== Tex2 Testis expressed 2 in Rattus norvegicus [G3V9L1] ==

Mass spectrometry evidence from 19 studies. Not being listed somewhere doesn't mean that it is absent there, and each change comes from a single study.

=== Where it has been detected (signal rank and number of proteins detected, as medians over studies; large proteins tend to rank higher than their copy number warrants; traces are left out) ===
- blood	no. 650 of 1400 (1 study)
- heart	no. 2200 of 5500 (2 studies, 1700 to 2600)
- frontal cortex	no. 2400 of 6700 (1 study)
- testis	no. 2200 of 5600 (1 study)
- kidney	no. 2900 of 7300 (3 studies, 2700 to 5100)
- liver	no. 2700 of 5900 (2 studies, 1400 to 4000)
- NR8383 cells	no. 2800 of 6000 (1 study)
- neurointermediate lobe of pituitary	no. 3200 of 6800 (1 study)
- spermatids	no. 2500 of 4200 (1 study)
- spermatocytes	no. 2800 of 4300 (1 study)
- hippocampus	no. 4100 of 8500 (2 studies, 3200 to 5100)
- INS-1E cells	no. 4900 of 10000 (1 study)
- lung	no. 4500 of 7600 (2 studies, 3200 to 5800)
- kidney tubules	no. 4000 of 5900 (1 study)

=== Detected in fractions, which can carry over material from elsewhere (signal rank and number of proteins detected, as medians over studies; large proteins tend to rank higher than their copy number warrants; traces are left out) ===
- liver, microsomes	no. 1600 of 5400 (1 study)
- INS-1E cells, membranes	no. 2800 of 9300 (1 study)

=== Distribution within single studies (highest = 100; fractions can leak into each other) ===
- testis 100, kidney 74, lung 49
- fractions of INS-1E cells: membranes 100, whole 39, nucleus 14

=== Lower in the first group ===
- Tbx18 transduction vs GFP transduction [neonatal rat ventricular myocytes in culture]: 1.4-fold (n=5)

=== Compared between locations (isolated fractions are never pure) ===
- membrane fraction vs total lysate [Rattus norvegicus INS-1E cells]: 2-fold higher (n=3)
- nucleus vs total lysate [Rattus norvegicus INS-1E cells]: 2.7-fold lower (n=3)

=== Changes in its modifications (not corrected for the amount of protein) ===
- S166 phosphorylation (G3V9L1): hyperosmotic stress vs untreated [differentiated rat L6 myotubes]: 1.6-fold higher (n=3)
- S170 phosphorylation (G3V9L1): thapsigargin vs untreated [differentiated rat L6 myotubes]: 4.1-fold lower (n=4)
- S222 phosphorylation (G3V9L1): DNP vs untreated [differentiated rat L6 myotubes]: 2.8-fold lower (n=4)
- S266 phosphorylation (G3V9L1): aripiprazole vs untreated [differentiated rat L6 myotubes]: 1.6-fold lower (n=4)
- S266 phosphorylation (G3V9L1): hyperosmotic stress vs untreated [differentiated rat L6 myotubes]: 1.8-fold higher (n=3)
- S270 phosphorylation (G3V9L1): hyperosmotic stress vs untreated [differentiated rat L6 myotubes]: 2.6-fold higher (n=3)
- S733 phosphorylation (G3V9L1): DNP vs untreated [differentiated rat L6 myotubes]: 3.6-fold higher (n=4)